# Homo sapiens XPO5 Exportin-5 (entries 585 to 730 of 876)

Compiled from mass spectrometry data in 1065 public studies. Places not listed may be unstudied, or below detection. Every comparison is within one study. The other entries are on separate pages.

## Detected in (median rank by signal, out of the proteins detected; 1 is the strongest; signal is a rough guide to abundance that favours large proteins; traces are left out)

- monocyte-derived mature dendritic cells (Homo sapiens with Human alphaherpesvirus 1) — #2700 of 3900 (1 study)
- exocrine pancreas — #3700 of 6700 (1 study)
- pericytes — #3600 of 6500 (1 study)
- white matter — #3700 of 6900 (1 study)
- pancreatic islets — #3400 of 5800 (2 studies, 3100 to 3700)
- brain — #3400 of 5700 (2 studies, 3300 to 3600)
- intestinal epithelial cell monolayers — #3400 of 5500 (1 study)
- mammary xenograft tumor (Homo sapiens with Mus musculus) — #4100 of 8100 (1 study)
- monocyte-derived macrophages — #3600 of 6300 (2 studies, 3300 to 4000)
- N/TERT-1 keratinocytes — #3800 of 6900 (1 study)
- esophagus — #3500 of 5900 (2 studies, 3500 to 3600)
- kidney — #3700 of 6400 (1 study)
- pericytes (Homo sapiens with Human immunodeficiency virus 1 with Severe acute respiratory syndrome coronavirus 2) — #3700 of 6500 (1 study)
- iPSC-derived midbrain dopaminergic neurons — #3800 of 6800 (2 studies, 3400 to 4300)
- HPAF-II cells — #3300 of 4900 (1 study)
- Capan-2 cells — #3300 of 4900 (1 study)
- valve interstitial cells — #4100 of 7600 (1 study)
- kidney cortex — #3700 of 6200 (1 study)
- thoracic aorta — #3900 of 6800 (1 study)
- vertebra bone marrow — #3500 of 5400 (1 study)
- pericytes (Homo sapiens with Severe acute respiratory syndrome coronavirus 2) — #3900 of 6500 (1 study)
- PEO1 cells — #3800 of 6300 (1 study)
- metastatic pancreatic ductal adenocarcinoma tumor — #4200 of 7000 (1 study)
- vertebra — #3800 of 5700 (1 study)
- adrenal gland — #4200 of 6900 (2 studies, 4100 to 4300)
- proximal tubular epithelial cells — #4200 of 6400 (1 study)
- articular chondrocytes — #4600 of 7200 (1 study)
- heart left ventricle — #4500 of 6800 (2 studies, 3800 to 5100)
- transplanted colon organoids — #4600 of 6700 (1 study)
- microglia — #4800 of 7200 (1 study)
- prefrontal cortex — #5500 of 8500 (1 study)

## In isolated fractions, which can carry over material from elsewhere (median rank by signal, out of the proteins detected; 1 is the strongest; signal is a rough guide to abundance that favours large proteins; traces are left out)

- LNCaP cells, extracellular vesicles — #64 of 3800 (1 study)
- SHEP21N cells, membranes — #79 of 3200 (1 study)
- PC-3 cells, extracellular vesicles — #95 of 3600 (1 study)
- MDA-MB-231 cells, sheddome supernatant — #150 of 2100 (1 study)
- HEK293 cells, cytosol — #220 of 3500 (1 study)
- Jurkat cells, extracellular vesicles — #230 of 3600 (1 study)
- HEK293T cells, FUS droplets — #230 of 2400 (1 study)
- SU-DHL-5 cells, chromatin — #280 of 3400 (1 study)
- HEK293 cells, soluble fraction — #380 of 4300 (1 study)
- K562 cells, NP-40-soluble fraction — #440 of 5400 (1 study)
- metastatic melanoma tissue, extracellular vesicles — #490 of 6000 (1 study)
- naive pluripotent stem cells, chromatin — #500 of 5600 (1 study)
- PC-3 cells, membranes — #480 of 4600 (1 study)
- P493-6 cells, membranes — #400 of 2700 (1 study)
- Huh7 cells, cytoplasm — #650 of 5700 (1 study)
- Ewing sarcoma xenograft tumors, plasma membrane (Homo sapiens with Mus musculus) — #380 of 1800 (1 study)
- HEK293 cells, nucleoplasm — #530 of 3400 (1 study)
- DiFi cells, extracellular nanoparticles — #330 of 1300 (1 study)
- plasma cells, cell surface — #540 of 3500 (1 study)
- MCF-7 cells, extracellular vesicles — #410 of 2000 (1 study)
- BLaER1 cells, chromatin — #640 of 4800 (1 study)
- PNT2 cells, membranes — #540 of 3000 (1 study)
- C-33 A cells, cytoplasm — #470 of 2300 (1 study)
- PANC-1 cells, cell surface — #380 of 1400 (1 study)
- fibroblasts, nucleus — #800 of 6600 (1 study)
- HEK293 cells, polysome fractions 9-10 — #530 of 2900 (1 study)
- HEK293T cells, gel filtration complex fractions — #420 of 1500 (1 study)
- HEK293F cells, cytosol — #580 of 2900 (1 study)
- ARH-77 cells, cell surface — #540 of 2500 (1 study)
- fibroblasts, nucleus (Homo sapiens with Murine respirovirus) — #900 of 6600 (1 study)
- primary NK cells, extracellular vesicles — #460 of 1700 (1 study)
- pancreatic cancer cell lines, nucleus — #620 of 2800 (1 study)
- fibroblasts, cytosol (Homo sapiens with Murine respirovirus) — #920 of 5900 (1 study)
- U937 cells, culture medium — #550 of 2100 (1 study)
- iPSC-derived cortical neurons, insoluble fraction — #680 of 3200 (1 study)
- U2OS cells, nucleus — #660 of 3100 (1 study)
- RPMI 8226 cells, cell surface — #720 of 3400 (1 study)
- fibroblasts, cytosol — #990 of 6100 (1 study)
- HCT116 cells, cytoplasm — #670 of 2700 (1 study)
- glioblastoma cells, culture medium — #630 of 2300 (1 study)
- HEK293F cells, cytoplasm — #1000 of 5700 (1 study)
- MEG-01 cells, secretome — #680 of 2300 (1 study)
- Expi293F cells, extracellular vesicles — #770 of 2900 (1 study)
- BV-173 cells, cell surface — #730 of 2500 (1 study)
- fetal cortex cerebroids, insoluble extracellular matrix fraction — #740 of 2500 (1 study)
- AMO-1 cells, cell surface — #850 of 3300 (2 studies, 780 to 930)
- HBEC34-KT cells, culture medium — #1100 of 5000 (1 study)
- pancreatic cancer cell lines, cell surface — #920 of 3600 (1 study)
- HEK293F cells, nucleus — #1100 of 5100 (1 study)
- HEK293T cells, microsomes — #1300 of 6400 (1 study)
- HCT116 cells, membranes — #1100 of 3800 (1 study)
- neuroblastoma xenograft, plasma membrane — #1200 of 4400 (1 study)
- rhabdomyosarcoma cells, membranes — #1200 of 4500 (1 study)
- LAPC-4 cells, extracellular vesicles — #1400 of 5600 (1 study)
- MDA-MB-231 cells, nucleus — #1400 of 4600 (1 study)
- NGP cells, plasma membrane — #1500 of 5500 (1 study)
- IMR-90 cells, insoluble fraction — #1800 of 7300 (1 study)

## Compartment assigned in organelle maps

- cytosol — U2OS cells, HEK293 cells, THP-1 cells, CFBE41o- cells, A549 cells
- cytosol, including cytoskeleton — HCC827 cells, NCI-H322 cells

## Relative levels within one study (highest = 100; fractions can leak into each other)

- HCC1569 cells 100, LCC2 cells 88, HCC1937 cells 81, HCC1954 cells 68, down to HCC70 cells 44
- HCC1599 cells 100, HCC2157 cells 96, BT-549 cells 71, MDA-MB-468 cells 68, down to SUM185PE cells 31
- liver sinusoidal endothelial cells 100, hepatic stellate cells 54, Kupffer cells 9, hepatocytes 4
- induced pluripotent stem cells 100, embryoid bodies 97, foreskin fibroblasts 48
- embryonic stem cells 100, embryoid bodies 90, foreskin fibroblasts 56
- embryonic stem cells 100, embryoid bodies 78, foreskin fibroblasts 53
- U-937 cells 100, KG-1 cells 87, THP-1 cells 75, SET-2 cells 75, down to MM1 cells 30
- SU.86.86 cells 100, COR-L24 cells 85, KYSE-270 cells 54, TT cells 48
- embryonic stem cells 100, 2102Ep cells 42, foreskin fibroblasts 1
- PNT2 cells membranes 100, SK-BR-3 cells membranes 22, Caco-2 cells membranes 18
- induced pluripotent stem cells 100, HUVEC 36, iPSC-derived endothelial cells 21
- HEK293T cells 100, U2OS cells 97, HCT116 cells 74, RPE1 cells 39
- HuH-1 cells 100, HepG2 cells 95, HLE cells 81, SNU-182 cells 80, down to SNU-387 cells 35
- A431 cells 100, K562 cells 61, Jurkat cells 50, NCI-H2030 cells 48, down to SK-MEL-147 cells 29
- SW1990 cells 100, MIA PaCa-2 cells 88, Panc 10.05 cells 66, PANC-1 cells 58, down to HPAC cells 30
- HuH-1 cells 100, HepG2 cells 95, HLE cells 80, SNU-182 cells 80, down to SNU-387 cells 35
- NCI-H23 cells culture medium 100, NCI-H1975 cells culture medium 81, NCI-H1437 cells culture medium 50
- CaOV3 cells 100, ES-2 cells 90, OVSAHO cells 81, IGROV1 cells 76, down to SK-OV-3 cells 36
- fractions of neural stem cells: cytosol 100, whole 91, nucleus 23
- K562 cells 100, MOLM-16 cells 64, NOMO-1 cells 43
- BT-549 cells 100, MDA-MB-231 cells 81, MCF10A cells 28
- fractions of HEK293T cells: whole 100, microsomes 57, REEP5-positive ER membrane vesicles 19
- fractions of HEK293T cells: whole 100, microsomes 66, SEC61b-positive ER membrane vesicles 50
- fractions of MDA-MB-231 cells: small extracellular vesicles 100, blebbisomes 76, motile vesicles 60, large extracellular vesicles 40

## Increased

- adrenocortical tumour vs normal adrenal tissue [adrenal gland tissue from children]: 1.7x (n=32)
- EBV infection (2 days) vs uninfected [primary B cells isolated from human peripheral blood and cultured]: 1.5x (n=3)
- EBV infection (4 days) vs uninfected [primary B cells isolated from human peripheral blood and cultured]: 1.8x (n=3)
- EBV infection (7 days) vs uninfected [primary B cells isolated from human peripheral blood and cultured]: 1.7x (n=3)
- EBV infection (14 days) vs uninfected [primary B cells isolated from human peripheral blood and cultured]: 1.4x (n=3)
- EBV infection (28 days) vs uninfected [primary B cells isolated from human peripheral blood and cultured]: 1.4x (n=3)
- triple-negative breast tumor vs matched adjacent non-tumor tissue [surgically resected breast tissue from patients with triple-negative breast cancer]: 2.4x (n=9)
- BT-549 triple-negative breast cancer cells vs non-tumorigenic MCF-10A cells [human BT-549 breast cancer cells vs human MCF-10A breast epithelial cells]: 3.6x (n=9)
- SARS-CoV-2 infection (24 h) vs mock [human Calu-3 cells]: 1.7x (n=3)
- alpha variant SARS-CoV-2 (7 days) vs not infected [human Calu-3 lung adenocarcinoma cells]: 1.4x (n=3)
- colon tumour vs non-tumour mucosa [extracellular vesicles isolated from the interstitium of human colon tissue]: 2.7x (n=10)
- primary colorectal cancer tumour vs normal colon tissue [formalin-fixed paraffin-embedded tissue from colorectal cancer patients]: 4.1x (n=16)
- colorectal cancer tumor vs adjacent normal tissue [colon tissue from colorectal cancer patients]: 3.9x (n=45)
- influenza A virus infection vs mock [human cultured cells]: 1.6x (n=3)
- invasive carcinoma vs FOXJ1-negative epithelium [laser-microdissected epithelial cells from human fallopian tube lesions and high-grade serous carcinoma]: 2.5x (n=6)
- heat shock vs control [crude chromatin fraction of human HEK293 cells]: 1.9x (n=3)
- heat shock followed by recovery vs control [crude chromatin fraction of human HEK293 cells]: 1.9x (n=3)
- MG132 vs DMSO in cysteine-free medium [human HEK293T cells]: 2.2x (n=4)
- MLN4924 vs DMSO in cysteine-free medium [human HEK293T cells]: 1.6x (n=4)
- HNF4A DNA-binding domain deletion vs wild type, at day 9 [hepatic progenitor cells (day 9 of differentiation) derived from human embryonic stem cells]: 2.4x (n=4)
- iPSC 201B7 vs parental dermal fibroblasts [human induced pluripotent stem cells 201B7 vs human dermal fibroblasts HDF1388 in culture]: 6.3x (n=3)
- MYC-CCNT1 modRNA vs mock transfection, 48 h [human pluripotent stem cell-derived 2D cardiomyocytes]: 1.6x
- HSV-1 (MOI 1, 5 days) vs mock infection [human iPSC-derived (KOLF2.1J) neurons differentiated for 21 days]: 1.5x (n=3)
- imatinib-resistant ImR vs parental K562, both drug-free [human K562 chronic myeloid leukemia cells and their imatinib-resistant derivative ImR]: 1.4x (n=4)
- hepatocellular carcinoma tumor vs adjacent non-tumor tissue [liver tissue from patients with hepatocellular carcinoma]: 7.5x (n=124)
- lymphocyte-rich hepatocellular carcinoma vs adjacent normal tissue [formalin-fixed paraffin-embedded liver tissue from patients with hepatocellular carcinoma]: 2.4x (n=13)
- lung tumor vs normal tumor-adjacent tissue [lung tissue of non-small cell lung cancer patients]: 1.6x (n=25)
- large cell neuroendocrine carcinoma vs adenocarcinoma [early-stage non-small cell lung cancer tumours]: 1.7x (n=10)
- TR-57 (150 nM, 48 h) vs DMSO vehicle [human MDA-MB-231 triple-negative breast cancer cells]: 1.5x (n=11)
- MDA-MB-231 triple-negative breast cancer cells vs non-tumorigenic MCF-10A cells [human MDA-MB-231 breast cancer cells vs human MCF-10A breast epithelial cells]: 2.9x (n=9)
- acinar cell carcinoma vs normal [formalin-fixed paraffin-embedded pancreas tissue from people]: 3.1x (n=9)
- pancreatoblastoma vs normal [formalin-fixed paraffin-embedded pancreas tissue from people]: 3.9x (n=9)